== Small Rab GTPase RabD4 (TVAG_349870) in Trichomonas vaginalis ==

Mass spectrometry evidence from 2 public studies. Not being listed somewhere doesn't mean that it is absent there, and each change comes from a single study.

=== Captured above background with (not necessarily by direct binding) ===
- HA-Mmm1b pull-down vs wild-type control pull-down, in anti-HA pull-downs from Trichomonas vaginalis T1 cells: 4.4-fold (n=3)
- HA-tagged TVAG_061900 pull-down vs untagged parent strain, in anti-HA pull-downs from isolated hydrogenosomes of Trichomonas vaginalis: quantified only in TVAG_061900 bait (n=3)
- HA-tagged TVAG_370860 pull-down vs untagged parent strain, in anti-HA pull-downs from isolated hydrogenosomes of Trichomonas vaginalis: quantified only in TVAG_370860 bait (n=3)